Cricetulus griseus I79_018133 (S-formylglutathione hydrolase)

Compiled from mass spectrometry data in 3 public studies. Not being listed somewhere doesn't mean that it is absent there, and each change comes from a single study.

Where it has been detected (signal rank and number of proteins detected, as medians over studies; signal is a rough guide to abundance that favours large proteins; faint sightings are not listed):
• CHO cells | #20 of 1100 (1 study)
• V79 cells | #1400 of 2200 (1 study)

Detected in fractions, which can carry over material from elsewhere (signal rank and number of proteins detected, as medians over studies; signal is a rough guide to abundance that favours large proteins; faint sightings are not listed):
• CHO cells, subcellular fractions pooled | #520 of 4600 (1 study)